## HCG2044777 (PMF1-BGLAP), Homo sapiens [U3KQ54]

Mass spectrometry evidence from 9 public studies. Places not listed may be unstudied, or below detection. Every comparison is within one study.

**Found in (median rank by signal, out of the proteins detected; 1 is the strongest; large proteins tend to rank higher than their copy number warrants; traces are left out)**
* LM2 cells — rank 3700 of 7100 (1 study)
* HCT116 cells — rank 5200 of 8300 (1 study)
* urothelial cells — rank 5000 of 7500 (1 study)
* urothelial cells (Homo sapiens with BK polyomavirus) — rank 5000 of 7500 (1 study)
* renal proximal tubular epithelial cells (Homo sapiens with BK polyomavirus) — rank 5100 of 7500 (1 study)
* HT-1080 cells — rank 5700 of 8900 (1 study)

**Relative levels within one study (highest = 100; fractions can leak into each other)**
* haematopoietic and lymphoid cancer cell lines 100, prostate cancer cell lines 81, bone cancer cell lines 76, esophagus cancer cell lines 66, down to pleura cancer cell lines 30

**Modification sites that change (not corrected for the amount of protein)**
* S127 phosphorylation (A0A087WT04): cisplatin for 24 h vs untreated, V5 control cells [human OVCAR5 ovarian cancer cells]: 2.3x lower (n=4)
* S127 phosphorylation (A0A087WT04): cisplatin for 24 h vs untreated, V5-CT45 cells [human OVCAR5 ovarian cancer cells]: 3.1x lower (n=4)
* S127 phosphorylation (A0A087WT04): DYRK1A(WT)-SFB overexpression vs parental [human RPE-1 retinal pigment epithelial cells]: 3.9x lower (n=4)
* S127 phosphorylation (A0A087WT04): kinase-dead DYRK1A(K188R)-SFB vs wild-type DYRK1A-SFB overexpression [human RPE-1 retinal pigment epithelial cells]: 3.6x higher (n=4)
* S196 phosphorylation (U3KQ54): vvDD-IL2 vaccinia virus infection vs mock [human PANC-1 pancreatic carcinoma cells]: 1.5x lower (n=4)
* S196 phosphorylation (U3KQ54): copanlisib (24 h) vs vehicle control (24 h) [human pancreatic ductal adenocarcinoma cells]: 2.4x lower (n=3)
* S196 phosphorylation (U3KQ54): copanlisib plus subasumstat (24 h) vs vehicle control (24 h) [human pancreatic ductal adenocarcinoma cells]: 2.3x lower (n=3)